# Apaf1 – Apoptotic protease-activating factor 1 in Rattus norvegicus

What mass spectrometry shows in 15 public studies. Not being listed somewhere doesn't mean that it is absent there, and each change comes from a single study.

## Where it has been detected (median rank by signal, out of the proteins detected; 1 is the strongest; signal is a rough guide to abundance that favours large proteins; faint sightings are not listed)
* left atrium | #1500 of 5600 (1 study)
* right atrium | #1600 of 5700 (1 study)
* prostate | #1400 of 3900 (1 study)
* right ventricle | #1700 of 5300 (1 study)
* left ventricle | #1900 of 5400 (1 study)
* thymus | #2300 of 3800 (1 study)
* heart primordium | #3300 of 7200 (1 study)
* astrocytes | #2400 of 3700 (1 study)
* INS-1E cells | #4100 of 10000 (1 study)
* primitive heart tube | #3500 of 7100 (1 study)
* heart | #2800 of 4300 (2 studies, 1300 to 4200)
* NR8383 cells | #3400 of 6000 (1 study)
* bone marrow mesenchymal stromal cells | #4200 of 7300 (1 study)
* cardiomyocytes | #3700 of 5500 (1 study)

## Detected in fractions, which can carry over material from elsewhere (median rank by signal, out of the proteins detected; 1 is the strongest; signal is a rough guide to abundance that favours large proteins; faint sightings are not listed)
* INS-1E cells, cytoplasm | #2000 of 6800 (1 study)

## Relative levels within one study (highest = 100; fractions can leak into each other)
* angiotumoroids 100, tumor cell spheroids 47, microvascular fragment spheroids 34
* fractions of INS-1E cells: cytoplasm 100, whole 37

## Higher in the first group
* angiotumoroids of primary rat breast tumor cells co-cultured with adipose-derived microvascular fragments in low-attachment culture vs spheroids of primary rat breast tumor cells grown in low-attachment culture | angiotumoroid (tumor cells plus microvascular fragments) vs tumor cell spheroid | 2.1-fold (n=4)
* angiotumoroids of primary rat breast tumor cells co-cultured with adipose-derived microvascular fragments in low-attachment culture vs spheroids of rat adipose-derived microvascular fragments grown in low-attachment culture | angiotumoroid (tumor cells plus microvascular fragments) vs microvascular fragment spheroid | 2.7-fold (n=4)
* rat PC12 cells (total cell lysate) | ATG5 knockout vs wild type | quantified only in ATG5 KO (n=3)

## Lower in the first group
* membrane-enriched fraction of rat L6 myoblast cell line differentiated into myotubes | 7-day myotubes vs undifferentiated myoblasts | 1.4-fold (n=3)
* lungs of neonatal rats | bronchopulmonary dysplasia model with vehicle vs sham | quantified only in Sham (n=6)

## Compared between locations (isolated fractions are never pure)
* Rattus norvegicus INS-1E cells | cytoplasm vs total lysate | 2.1-fold higher (n=3)
* Rattus norvegicus INS-1E cells | nucleus vs total lysate | quantified only in total (n=3)